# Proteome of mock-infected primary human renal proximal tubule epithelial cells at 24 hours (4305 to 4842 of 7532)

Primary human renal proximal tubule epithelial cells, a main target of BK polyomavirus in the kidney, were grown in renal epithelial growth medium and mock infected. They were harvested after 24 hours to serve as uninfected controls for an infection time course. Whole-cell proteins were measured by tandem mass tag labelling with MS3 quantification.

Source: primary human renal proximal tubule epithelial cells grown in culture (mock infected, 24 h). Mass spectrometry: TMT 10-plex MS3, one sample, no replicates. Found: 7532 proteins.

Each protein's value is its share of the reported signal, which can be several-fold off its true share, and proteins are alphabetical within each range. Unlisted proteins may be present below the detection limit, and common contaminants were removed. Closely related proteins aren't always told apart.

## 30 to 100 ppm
• ABCB10 – ATP-binding cassette sub-family B member 10, mitochondrial
• ABCB6 – ATP-binding cassette sub-family B member 6
• ABCB7 – Iron-sulfur clusters transporter ABCB7, mitochondrial
• ABCB8 – Mitochondrial potassium channel ATP-binding subunit
• ABTB3 – Ankyrin repeat- and BTB/POZ domain-containing protein 3
• ACBD6 – Acyl-CoA-binding domain-containing protein 6
• ACOT2 – Acyl-coenzyme A thioesterase 2, mitochondrial
• ACVR1B – Activin receptor type-1B
• ADCY6 – Adenylate cyclase type 6
• ADGRA3 – Adhesion G protein-coupled receptor A3
• ADO – 2-aminoethanethiol dioxygenase
• ADPRH – ADP-ribosylhydrolase ARH1
• AGO1 – Protein argonaute-1
• AKT3 – RAC-gamma serine/threonine-protein kinase
• ALDH3A1 – Aldehyde dehydrogenase, dimeric NADP-preferring
• ALDH5A1 – Succinate-semialdehyde dehydrogenase, mitochondrial
• ALOX5 – Polyunsaturated fatty acid 5-lipoxygenase
• ANKIB1 – Ankyrin repeat and IBR domain-containing protein 1
• ANKRD28 – Serine/threonine-protein phosphatase 6 regulatory ankyrin repeat subunit A
• APOE – Apolipoprotein E
• APOO – MICOS complex subunit MIC26
• ARB2A – Cotranscriptional regulator ARB2A
• ARF5 – ADP-ribosylation factor 5
• ARHGAP31 – Rho GTPase-activating protein 31
• ARHGAP32 – Rho GTPase-activating protein 32
• ARHGEF10L – Rho guanine nucleotide exchange factor 10-like protein
• ARHGEF16 – Rho guanine nucleotide exchange factor 16
• ARK2N – Protein ARK2N
• ARL6IP4 – ADP-ribosylation factor-like protein 6-interacting protein 4
• ARMCX3 – Armadillo repeat-containing X-linked protein 3
• ARVCF – Splicing regulator ARVCF
• ASB6 – Ankyrin repeat and SOCS box protein 6
• ASCC2 – Activating signal cointegrator 1 complex subunit 2
• ATP5ME – ATP synthase F(0) complex subunit e, mitochondrial
• ATXN7 – Ataxin-7
• AURKA – Aurora kinase A
• BAD – Bcl2-associated agonist of cell death
• BAG6 – Large proline-rich protein BAG6
• BAP1 – Ubiquitin carboxyl-terminal hydrolase BAP1
• BCAM – Basal cell adhesion molecule
• BCKDHB – 2-oxoisovalerate dehydrogenase subunit beta, mitochondrial
• BCL2L12 – Bcl-2-like protein 12
• BCL9L – B-cell CLL/lymphoma 9-like protein
• BCS1L – Mitochondrial chaperone BCS1
• BEND3 – BEN domain-containing protein 3
• BORCS5 – BLOC-1-related complex subunit 5
• BPGM – Bisphosphoglycerate mutase
• BRAF – Serine/threonine-protein kinase B-raf
• BRD1 – Bromodomain-containing protein 1
• BRD2 – Bromodomain-containing protein 2
• BRD3 – Bromodomain-containing protein 3
• BTBD8 – BTB/POZ domain-containing protein 8
• BUD23 – 18S rRNA (guanine-N(7))-methyltransferase
• C1GALT1 – Glycoprotein-N-acetylgalactosamine 3-beta-galactosyltransferase 1
• C1orf50 – Uncharacterized protein C1orf50
• C2CD2 – C2 domain-containing protein 2
• C2orf49 – Ashwin
• C7orf25 – UPF0415 protein C7orf25
• C8orf33 – UPF0488 protein C8orf33
• CAAP1 – Caspase activity and apoptosis inhibitor 1
• CACTIN – Splicing factor Cactin
• CANT1 – Soluble calcium-activated nucleotidase 1
• CAPN5 – Calpain-5
• CAPS – Calcyphosin
• CARD11 – Caspase recruitment domain-containing protein 11
• CASP7 – Caspase-7
• CCDC43 – Coiled-coil domain-containing protein 43
• CCDC91 – Coiled-coil domain-containing protein 91
• CCS – Copper chaperone for superoxide dismutase
• CD2BP2 – CD2 antigen cytoplasmic tail-binding protein 2
• CD59 – CD59 glycoprotein
• CDCA8 – Borealin
• CDH13 – Cadherin-13
• CDK12 – Cyclin-dependent kinase 12
• CDK19 – Cyclin-dependent kinase 19
• CDK8 – Cyclin-dependent kinase 8
• CDKN2A – Cyclin-dependent kinase inhibitor 2A
• CDR2L – Cerebellar degeneration-related protein 2-like
• CELF2 – CUGBP Elav-like family member 2
• CEP135 – Centrosomal protein of 135 kDa
• CEP43 – Centrosomal protein 43
• CEP44 – Centrosomal protein of 44 kDa
• CEP97 – Centrosomal protein of 97 kDa
• CFAP20 – Cilia- and flagella-associated protein 20
• CFAP97 – Cilia- and flagella-associated protein 97
• CGAS – Cyclic GMP-AMP synthase
• CHD9 – Chromodomain-helicase-DNA-binding protein 9
• CHEK1 – Serine/threonine-protein kinase Chk1
• CINP – Cyclin-dependent kinase 2-interacting protein
• CLCC1 – Chloride channel CLIC-like protein 1
• CLCN3 – H(+)/Cl(-) exchange transporter 3
• CLGN – Calmegin
• CLSPN – Claspin
• CLSTN1 – Calsyntenin-1
• CLTCL1 – Clathrin heavy chain 2
• COIL – Coilin
• COL12A1 – Collagen alpha-1(XII) chain
• COL1A1 – Collagen alpha-1(I) chain
• COPS7A – COP9 signalosome complex subunit 7a
• COQ8B – Atypical kinase COQ8B, mitochondrial
• COX5A – Cytochrome c oxidase subunit 5A, mitochondrial
• COX7A2L – Cytochrome c oxidase subunit 7A2-like, mitochondrial
• CRACD – Capping protein-inhibiting regulator of actin dynamics
• CRBN – Protein cereblon
• CRELD1 – Protein disulfide isomerase CRELD1
• CSTF1 – Cleavage stimulation factor subunit 1
• CSTF2 – Cleavage stimulation factor subunit 2
• CTBS – Di-N-acetylchitobiase
• CTDSPL2 – CTD small phosphatase-like protein 2
• CTH – Cystathionine gamma-lyase
• CTSZ – Cathepsin Z
• CYB5R1 – NADH-cytochrome b5 reductase 1
• CYP3A5 – Cytochrome P450 3A5
• DAAM1 – Disheveled-associated activator of morphogenesis 1
• DAB2IP – Disabled homolog 2-interacting protein
• DAG1 – Dystroglycan 1
• DAPK3 – Death-associated protein kinase 3
• DBR1 – Lariat debranching enzyme
• DCAF7 – DDB1- and CUL4-associated factor 7
• DCAKD – Dephospho-CoA kinase domain-containing protein
• DCK – Deoxycytidine kinase
• DDAH2 – Putative hydrolase DDAH2
• DDR1 – Epithelial discoidin domain-containing receptor 1
• DDX19A – ATP-dependent RNA helicase DDX19A
• DERPC – Decreased expression in renal and prostate cancer protein
• DGKZ – Diacylglycerol kinase zeta
• DHODH – Dihydroorotate dehydrogenase (quinone), mitochondrial
• DHPS – Deoxyhypusine synthase
• DHX35 – Probable ATP-dependent RNA helicase DHX35
• DHX57 – Putative ATP-dependent RNA helicase DHX57
• DIS3L – DIS3-like exonuclease 1
• DMD – Dystrophin
• DNAJB2 – DnaJ homolog subfamily B member 2
• DNPEP – Aspartyl aminopeptidase
• DNPH1 – 5-hydroxymethyl-dUMP N-hydrolase
• DNTTIP1 – Deoxynucleotidyltransferase terminal-interacting protein 1
• DSE – Dermatan-sulfate epimerase
• DTD1 – D-aminoacyl-tRNA deacylase 1
• DTWD2 – tRNA-uridine aminocarboxypropyltransferase 2
• DUSP12 – Dual specificity protein phosphatase 12
• DYNLRB1 – Dynein light chain roadblock-type 1
• ECHDC3 – Enoyl-CoA hydratase domain-containing protein 3, mitochondrial
• ECT2 – Protein ECT2
• EEF2K – Eukaryotic elongation factor 2 kinase
• ELF1 – ETS-related transcription factor Elf-1
• EMC8 – ER membrane protein complex subunit 8
• EML1 – Echinoderm microtubule-associated protein-like 1
• EP300 – Histone acetyltransferase p300
• ERBB2 – Receptor tyrosine-protein kinase erbB-2
• ERCC6 – DNA excision repair protein ERCC-6
• ERI3 – ERI1 exoribonuclease 3
• ERRFI1 – ERBB receptor feedback inhibitor 1
• ESRP2 – Epithelial splicing regulatory protein 2
• ETS1 – Protein C-ets-1
• FADD – FAS-associated death domain protein
• FAM118B – Protein FAM118B
• FAM162A – Protein FAM162A
• FAM193A – Protein FAM193A
• FAM20B – Glycosaminoglycan xylosylkinase
• FAM83G – Protein FAM83G
• FBLN1 – Fibulin-1
• FGFR1 – Fibroblast growth factor receptor 1
• FGGY – FGGY carbohydrate kinase domain-containing protein
• FHIP1B – FHF complex subunit HOOK-interacting protein 1B
• FLYWCH2 – FLYWCH family member 2
• FOSL1 – Fos-related antigen 1
• FOXP4 – Forkhead box protein P4
• FRMD4A – FERM domain-containing protein 4A
• FSTL1 – Follistatin-related protein 1
• FUOM – Fucose mutarotase
• FYTTD1 – UAP56-interacting factor
• GADD45GIP1 – Large ribosomal subunit protein mL64
• GALNS – N-acetylgalactosamine-6-sulfatase
• GALNT3 – Polypeptide N-acetylgalactosaminyltransferase 3
• GALNT5 – Polypeptide N-acetylgalactosaminyltransferase 5
• GALNT6 – Polypeptide N-acetylgalactosaminyltransferase 6
• GANC – Neutral alpha-glucosidase C
• GCOM1 – DNA-directed RNA polymerase II subunit GRINL1A
• GDAP2 – Ganglioside-induced differentiation-associated protein 2
• GDPD1 – Lysophospholipase D GDPD1
• GDPGP1 – GDP-D-glucose phosphorylase 1
• GFM2 – Ribosome-releasing factor 2, mitochondrial
• GFRA1 – GDNF family receptor alpha-1
• GGA2 – ADP-ribosylation factor-binding protein GGA2
• GHITM – Growth hormone-inducible transmembrane protein
• GINS3 – DNA replication complex GINS protein PSF3
• GLRX – Glutaredoxin-1
• GLRX5 – Glutaredoxin-related protein 5, mitochondrial
• GMEB2 – Glucocorticoid modulatory element-binding protein 2
• GMIP – GEM-interacting protein
• GMPPB – Mannose-1-phosphate guanylyltransferase catalytic subunit beta
• GNAI3 – Guanine nucleotide-binding protein G(i) subunit alpha-3
• GOSR2 – Golgi SNAP receptor complex member 2
• GPX7 – Glutathione peroxidase 7
• GRAMD1A – GRAM domain-containing protein 1A
• GRPEL2 – GrpE protein homolog 2, mitochondrial
• GSK3B – Glycogen synthase kinase-3 beta
• GSTM3 – Glutathione S-transferase Mu 3
• GTF2H2 – General transcription factor IIH subunit 2
• GUF1 – Translation factor GUF1, mitochondrial
• HDHD2 – Haloacid dehalogenase-like hydrolase domain-containing protein 2
• HERPUD2 – Homocysteine-responsive endoplasmic reticulum-resident ubiquitin-like domain member 2 protein
• HEXD – Hexosaminidase D
• HLA-E – HLA class I histocompatibility antigen, alpha chain E
• HMGA2 – High mobility group protein HMGI-C
• HMGN3 – High mobility group nucleosome-binding domain-containing protein 3
• HOMER1 – Homer protein homolog 1
• HRAS – GTPase HRas
• HSDL1 – Inactive hydroxysteroid dehydrogenase-like protein 1
• HSPA13 – Heat shock 70 kDa protein 13
• HYPK – Huntingtin-interacting protein K
• IFT27 – Intraflagellar transport protein 27 homolog
• IFT88 – Intraflagellar transport protein 88 homolog
• IGSF3 – Immunoglobulin superfamily member 3
• IMP4 – U3 small nucleolar ribonucleoprotein protein IMP4
• IMPA2 – Inositol monophosphatase 2
• ING2 – Inhibitor of growth protein 2
• INTS14 – Integrator complex subunit 14
• IP6K1 – Inositol hexakisphosphate kinase 1
• ISCA1 – Iron-sulfur cluster assembly 1 homolog, mitochondrial
• ISOC1 – Isochorismatase domain-containing protein 1
• ITPK1 – Inositol-tetrakisphosphate 1-kinase
• JUND – Transcription factor JunD
• KATNAL1 – Katanin p60 ATPase-containing subunit A-like 1
• KCNMA1 – Calcium-activated potassium channel subunit alpha-1
• KDSR – 3-ketodihydrosphingosine reductase
• KHDC4 – KH homology domain-containing protein 4
• KHNYN – Protein KHNYN
• KIF16B – Kinesin-like protein KIF16B
• KIRREL1 – Kin of IRRE-like protein 1
• KMT2C – Histone-lysine N-methyltransferase 2C
• KMT2D – Histone-lysine N-methyltransferase 2D
• KTI12 – Protein KTI12 homolog
• KYAT1 – Kynurenine--oxoglutarate transaminase 1
• L3HYPDH – Trans-3-hydroxy-L-proline dehydratase
• L3MBTL3 – Lethal(3)malignant brain tumor-like protein 3
• LAMP2 – Lysosome-associated membrane glycoprotein 2
• LARP6 – La-related protein 6
• LCMT1 – Leucine carboxyl methyltransferase 1
• LIMD1 – LIM domain-containing protein 1
• LIMK2 – LIM domain kinase 2
• LPGAT1 – Acyl-CoA:lysophosphatidylglycerol acyltransferase 1
• LRCH4 – Leucine-rich repeat and calponin homology domain-containing protein 4
• LRP8 – Low-density lipoprotein receptor-related protein 8
• LRRC41 – Leucine-rich repeat-containing protein 41
• LRRC57 – Leucine-rich repeat-containing protein 57
• LSM12 – Protein LSM12
• LSR – Lipolysis-stimulated lipoprotein receptor
• LZTFL1 – Leucine zipper transcription factor-like protein 1
• MADD – MAP kinase-activating death domain protein
• MAGED1 – Melanoma-associated antigen D1
• MAGI3 – Membrane-associated guanylate kinase, WW and PDZ domain-containing protein 3
• MAN1B1 – Endoplasmic reticulum mannosyl-oligosaccharide 1,2-alpha-mannosidase
• MAP3K21 – Mitogen-activated protein kinase kinase kinase 21
• MAPK13 – Mitogen-activated protein kinase 13
• MAPK8 – Mitogen-activated protein kinase 8
• MED10 – Mediator of RNA polymerase II transcription subunit 10
• MED22 – Mediator of RNA polymerase II transcription subunit 22
• MED29 – Mediator of RNA polymerase II transcription subunit 29
• MELK – Maternal embryonic leucine zipper kinase
• MEN1 – Menin
• METTL16 – RNA N(6)-adenosine-methyltransferase METTL16
• MGAT2 – Alpha-1,6-mannosyl-glycoprotein 2-beta-N-acetylglucosaminyltransferase
• MGME1 – Mitochondrial genome maintenance exonuclease 1
• Mgu – Uroporphyrinogen-III synthase
• MIER1 – Mesoderm induction early response protein 1
• MME – Neprilysin
• MMGT1 – ER membrane protein complex subunit 5
• MOB3A – MOB kinase activator 3A
• MPHOSPH6 – M-phase phosphoprotein 6
• MPST – 3-mercaptopyruvate sulfurtransferase
• MPZL1 – Myelin protein zero-like protein 1
• MRI1 – Methylthioribose-1-phosphate isomerase
• MRPL2 – Large ribosomal subunit protein uL2m
• MRPL22 – 39S ribosomal protein L22, mitochondrial
• MRPL37 – 39S ribosomal protein L37, mitochondrial
• MRPL48 – Large ribosomal subunit protein mL48
• MRPL52 – Large ribosomal subunit protein mL52
• MRPL58 – Large ribosomal subunit protein mL62
• MRPS2 – Small ribosomal subunit protein uS2m
• MTA3 – Metastasis-associated protein MTA3
• MTHFR – Methylenetetrahydrofolate reductase (NADPH)
• MTMR1 – Myotubularin-related protein 1
• MTMR14 – Phosphatidylinositol-3,5-bisphosphate 3-phosphatase MTMR14
• MTX2 – Metaxin-2
• MYD88 – Myeloid differentiation primary response protein MyD88
• N4BP1 – NEDD4-binding protein 1
• NAT1 – Arylamine N-acetyltransferase 1
• NCOA2 – Nuclear receptor coactivator 2
• NCOA5 – Nuclear receptor coactivator 5
• NDC1 – Nucleoporin NDC1
• NDUFA4 – Cytochrome c oxidase subunit NDUFA4
• NDUFA6 – NADH dehydrogenase [ubiquinone] 1 alpha subcomplex subunit 6
• NDUFB8 – NADH dehydrogenase [ubiquinone] 1 beta subcomplex subunit 8, mitochondrial
• NDUFS4 – NADH dehydrogenase [ubiquinone] iron-sulfur protein 4, mitochondrial
• NECTIN3 – Nectin-3
• NEFH – Neurofilament heavy polypeptide
• NEK6 – Serine/threonine-protein kinase Nek6
• NEK7 – Serine/threonine-protein kinase Nek7
• NFATC2IP – NFATC2-interacting protein
• NHP2 – H/ACA ribonucleoprotein complex subunit 2
• NIP7 – 60S ribosome subunit biogenesis protein NIP7 homolog
• NIPSNAP3A – Protein NipSnap homolog 3A
• NME3 – Nucleoside diphosphate kinase 3
• NOSIP – Nitric oxide synthase-interacting protein
• NPAT – Protein NPAT
• NPM3 – Nucleoplasmin-3
• NRBP1 – Nuclear receptor-binding protein
• NRP2 – Neuropilin-2
• NSD1 – Histone-lysine N-methyltransferase, H3 lysine-36 specific
• NSMAF – Protein FAN
• NSMCE1 – Non-structural maintenance of chromosomes element 1 homolog
• NT5C3B – 7-methylguanosine phosphate-specific 5'-nucleotidase
• NT5DC2 – 5'-nucleotidase domain-containing protein 2
• NUBP1 – Cytosolic Fe-S cluster assembly factor NUBP1
• NUBP2 – Cytosolic Fe-S cluster assembly factor NUBP2
• NUBPL – Iron-sulfur cluster transfer protein NUBPL
• NUDT2 – Bis(5'-nucleosyl)-tetraphosphatase [asymmetrical]
• NUP42 – Nucleoporin NUP42
• NUP43 – Nucleoporin Nup43
• NXN – Nucleoredoxin
• NXT2 – NTF2-related export protein 2
• OFD1 – Centriole and centriolar satellite protein OFD1
• ORC2 – Origin recognition complex subunit 2
• OSBPL2 – Oxysterol-binding protein-related protein 2
• OSGEP – tRNA N6-adenosine threonylcarbamoyltransferase
• OSTM1 – Osteopetrosis-associated transmembrane protein 1
• OTULIN – Ubiquitin thioesterase otulin
• PAK1IP1 – p21-activated protein kinase-interacting protein 1
• PARS2 – Probable proline--tRNA ligase, mitochondrial
• PARVB – Beta-parvin
• PAWR – PRKC apoptosis WT1 regulator protein
• PDE4DIP – Myomegalin
• PDK3 – [Pyruvate dehydrogenase (acetyl-transferring)] kinase isozyme 3, mitochondrial
• PEG10 – Retrotransposon-derived protein PEG10
• PELO – Protein pelota homolog
• PEX5 – Peroxisomal targeting signal 1 receptor
• PFDN4 – Prefoldin subunit 4
• PFKFB2 – 6-phosphofructo-2-kinase/fructose-2,6-bisphosphatase 2
• PHLDA1 – Pleckstrin homology-like domain family A member 1
• PHLPP1 – PH domain leucine-rich repeat-containing protein phosphatase 1
• PI4K2B – Phosphatidylinositol 4-kinase type 2-beta
• PIGK – GPI-anchor transamidase
• PIGS – GPI-anchor transamidase component PIGS
• PIGT – GPI-anchor transamidase component PIGT
• PIH1D1 – PIH1 domain-containing protein 1
• PIP4K2A – Phosphatidylinositol 5-phosphate 4-kinase type-2 alpha
• PIP4K2C – Phosphatidylinositol 5-phosphate 4-kinase type-2 gamma
• PITHD1 – PITH domain-containing protein 1
• PLCG2 – 1-phosphatidylinositol 4,5-bisphosphate phosphodiesterase gamma-2
• PLD2 – Phospholipase D2
• PLEKHM2 – Pleckstrin homology domain-containing family M member 2
• PMM1 – Phosphomannomutase 1
• PMVK – Phosphomevalonate kinase
• PNMA2 – Paraneoplastic antigen Ma2
• POLR2H – DNA-directed RNA polymerases I, II, and III subunit RPABC3
• POU2F1 – POU domain, class 2, transcription factor 1
• PPP1R13B – Apoptosis-stimulating of p53 protein 1
• PPP3CC – Serine/threonine-protein phosphatase 2B catalytic subunit gamma isoform
• PPT1 – Palmitoyl-protein thioesterase 1
• PRAG1 – Inactive tyrosine-protein kinase PRAG1
• PRC1 – Protein regulator of cytokinesis 1
• PRKAA2 – 5'-AMP-activated protein kinase catalytic subunit alpha-2
• PRKD1 – Serine/threonine-protein kinase D1
• PRMT3 – Protein arginine N-methyltransferase 3
• PRPF38B – Pre-mRNA-splicing factor 38B
• PRPSAP2 – Phosphoribosyl pyrophosphate synthase-associated protein 2
• PRR12 – Proline-rich protein 12
• PTBP2 – Polypyrimidine tract-binding protein 2
• PTPRE – Receptor-type tyrosine-protein phosphatase epsilon
• PTPRG – Receptor-type tyrosine-protein phosphatase gamma
• PTRH2 – Peptidyl-tRNA hydrolase 2, mitochondrial
• PTTG1IP – Pituitary tumor-transforming gene 1 protein-interacting protein
• PUDP – Pseudouridine-5'-phosphatase
• PURB – Transcriptional regulator protein Pur-beta
• PVR – Poliovirus receptor
• QRSL1 – Glutamyl-tRNA(Gln) amidotransferase subunit A, mitochondrial
• QSOX2 – Sulfhydryl oxidase 2
• R3HCC1 – R3H and coiled-coil domain-containing protein 1
• RAB35 – Ras-related protein Rab-35
• RAB3IP – Rab-3A-interacting protein
• RAB5B – Ras-related protein Rab-5B
• RAB8B – Ras-related protein Rab-8B
• RABL3 – Rab-like protein 3
• RAD18 – E3 ubiquitin-protein ligase RAD18
• RAF1 – RAF proto-oncogene serine/threonine-protein kinase
• RALGAPA2 – Ral GTPase-activating protein subunit alpha-2
• RBFOX2 – RNA binding protein fox-1 homolog 2
• RBM18 – Probable RNA-binding protein 18
• RBM45 – RNA-binding protein 45
• RCL1 – RNA 3'-terminal phosphate cyclase-like protein
• RCOR1 – REST corepressor 1
• RGS10 – Regulator of G-protein signaling 10
• RIMOC1 – RAB7A-interacting MON1-CCZ1 complex subunit 1
• RIOK3 – Serine/threonine-protein kinase RIO3
• RIPK4 – Receptor-interacting serine/threonine-protein kinase 4
• RNASEL – 2-5A-dependent ribonuclease
• RNF14 – E3 ubiquitin-protein ligase RNF14
• RNGTT – mRNA-capping enzyme
• RNPS1 – RNA-binding protein with serine-rich domain 1
• RPE – Ribulose-phosphate 3-epimerase
• RPF1 – Ribosome production factor 1
• RPL35 – Large ribosomal subunit protein uL29
• RPS6KA4 – Ribosomal protein S6 kinase alpha-4
• RREB1 – Ras-responsive element-binding protein 1
• RRP36 – Ribosomal RNA processing protein 36 homolog
• RRP9 – U3 small nucleolar RNA-interacting protein 2
• RSRC2 – Arginine/serine-rich coiled-coil protein 2
• S100A1 – Protein S100-A1
• SCCPDH – Saccharopine dehydrogenase-like oxidoreductase
• SCD – Stearoyl-CoA desaturase
• SCLY – Selenocysteine lyase
• SCRN3 – Secernin-3
• SDAD1 – Protein SDA1 homolog
• SDC4 – Syndecan-4
• SEMA4D – Semaphorin-4D
• SENP1 – Sentrin-specific protease 1
• SERGEF – Secretion-regulating guanine nucleotide exchange factor
• SERPINB2 – Plasminogen activator inhibitor 2
• SESN2 – Sestrin-2
• SH3BP5L – SH3 domain-binding protein 5-like
• SHCBP1 – SHC SH2 domain-binding protein 1
• SHFL – Shiftless antiviral inhibitor of ribosomal frameshifting protein
• SHKBP1 – SH3KBP1-binding protein 1
• SIK3 – Serine/threonine-protein kinase SIK3
• SIPA1 – Signal-induced proliferation-associated protein 1
• SLC12A4 – Solute carrier family 12 member 4
• SLC16A1 – Monocarboxylate transporter 1
• SLC25A40 – Mitochondrial glutathione transporter SLC25A40
• SLC2A1 – Solute carrier family 2, facilitated glucose transporter member 1
• SLC30A9 – Proton-coupled zinc antiporter SLC30A9, mitochondrial
• SLC35B2 – Adenosine 3'-phospho 5'-phosphosulfate transporter 1
• SLC44A2 – Choline transporter-like protein 2
• SLC4A4 – Electrogenic sodium bicarbonate cotransporter 1
• SLIRP – SRA stem-loop-interacting RNA-binding protein, mitochondrial
• SMARCAL1 – SWI/SNF-related matrix-associated actin-dependent regulator of chromatin subfamily A-like protein 1
• SMPD4 – Sphingomyelin phosphodiesterase 4
• SNF8 – Vacuolar-sorting protein SNF8
• SNU13 – NHP2-like protein 1
• SNX13 – Sorting nexin-13
• SNX8 – Sorting nexin-8
• SPDL1 – Protein Spindly
• SQLE – Squalene monooxygenase
• SREBF2 – Sterol regulatory element-binding protein 2
• SRR – Serine racemase
• SS18 – Protein SSXT
• STAP2 – Signal-transducing adaptor protein 2
• STBD1 – Starch-binding domain-containing protein 1
• STK25 – Serine/threonine-protein kinase 25
• STK33 – Serine/threonine-protein kinase 33
• STON2 – Stonin-2
• STX8 – Syntaxin-8
• SUMO1 – Small ubiquitin-related modifier 1
• SURF1 – Surfeit locus protein 1
• SURF2 – Surfeit locus protein 2
• SYK – Tyrosine-protein kinase SYK
• TAF6 – Transcription initiation factor TFIID subunit 6
• TANGO6 – Transport and Golgi organization protein 6 homolog
• TANK – TRAF family member-associated NF-kappa-B activator
• TAP1 – Antigen peptide transporter 1
• TBL1X – F-box-like/WD repeat-containing protein TBL1X
• TELO2 – Telomere length regulation protein TEL2 homolog
• TERF2 – Telomeric repeat-binding factor 2
• TERF2IP – Telomeric repeat-binding factor 2-interacting protein 1
• TEX30 – Testis-expressed protein 30
• TGS1 – Trimethylguanosine synthase
• THBS2 – Thrombospondin-2
• THOC7 – THO complex subunit 7
• TIA1 – Cytotoxic granule associated RNA binding protein TIA1
• TIMELESS – Protein timeless homolog
• TIMM10B – Mitochondrial import inner membrane translocase subunit Tim10 B
• TLE1 – Transducin-like enhancer protein 1
• TMA7 – Translation machinery-associated protein 7
• TMCC3 – Transmembrane and coiled-coil domain protein 3
• TMEM11 – Transmembrane protein 11, mitochondrial
• TMEM126A – Transmembrane protein 126A
• TMEM131 – Transmembrane protein 131
• TMEM165 – Putative divalent cation/proton antiporter TMEM165
• TMEM209 – Transmembrane protein 209
• TMLHE – Trimethyllysine dioxygenase, mitochondrial
• TNFRSF10D – Tumor necrosis factor receptor superfamily member 10D
• TOE1 – Target of EGR1 protein 1
• TOM1 – Target of Myb1 membrane trafficking protein
• TONSL – Tonsoku-like protein
• TOX4 – TOX high mobility group box family member 4
• TPM2 – Tropomyosin beta chain
• TRA2A – Transformer-2 protein homolog alpha
• TRAM1 – Translocating chain-associated membrane protein 1
• TRIM3 – Tripartite motif-containing protein 3
• TSEN54 – tRNA-splicing endonuclease subunit Sen54
• TSPYL1 – Testis-specific Y-encoded-like protein 1
• TTC39C – Tetratricopeptide repeat protein 39C
• TTF1 – Transcription termination factor 1
• TTN – Titin
• TUBGCP4 – Gamma-tubulin complex component 4
• TUBGCP6 – Gamma-tubulin complex component 6
• TXNIP – Thioredoxin-interacting protein
• UBA7 – Ubiquitin-like modifier-activating enzyme 7
• UBE2K – Ubiquitin-conjugating enzyme E2 K
• UBTD2 – Ubiquitin domain-containing protein 2
• UBXN7 – UBX domain-containing protein 7
• UGT1A6 – UDP-glucuronosyltransferase 1A6
• UNC84A – Unc-84 homolog A (C. elegans)
• UNK – RING finger protein unkempt homolog
• UPP1 – Uridine phosphorylase 1
• USP36 – Ubiquitin carboxyl-terminal hydrolase 36
• UTP25 – U3 small nucleolar RNA-associated protein 25 homolog
• VAC14 – Protein VAC14 homolog
• VAMP7 – Vesicle-associated membrane protein 7
• VEZF1 – Vascular endothelial zinc finger 1
• VGLL4 – Transcription cofactor vestigial-like protein 4
• VPS13B – Intermembrane lipid transfer protein VPS13B
• VPS13D – Intermembrane lipid transfer protein VPS13D
• WDR45 – WD repeat domain phosphoinositide-interacting protein 4
• WDR47 – WD repeat-containing protein 47
• WDR89 – WD repeat-containing protein 89
• WNT5A – Protein Wnt-5a
• XXYLT1 – Xyloside xylosyltransferase 1
• YKT6 – Synaptobrevin homolog YKT6
• ZCCHC9 – Zinc finger CCHC domain-containing protein 9
• ZER1 – Protein zer-1 homolog
• ZFAND6 – AN1-type zinc finger protein 6
• ZFC3H1 – Zinc finger C3H1 domain-containing protein
• ZFYVE1 – Zinc finger FYVE domain-containing protein 1
• ZKSCAN1 – Zinc finger protein with KRAB and SCAN domains 1
• ZMYND11 – Zinc finger MYND domain-containing protein 11
• ZNF143 – Zinc finger protein 143
• ZNF148 – Zinc finger protein 148
• ZNF277 – Zinc finger protein 277
• ZNF280C – Zinc finger protein 280C
• ZNF532 – Zinc finger protein 532
• ZNF579 – Zinc finger protein 579
• ZNF592 – Zinc finger protein 592
• ZNF608 – Zinc finger protein 608
• ZNF787 – Zinc finger protein 787
• ZNF830 – Zinc finger protein 830
• ZNHIT2 – Zinc finger HIT domain-containing protein 2
• ZNRD2 – Protein ZNRD2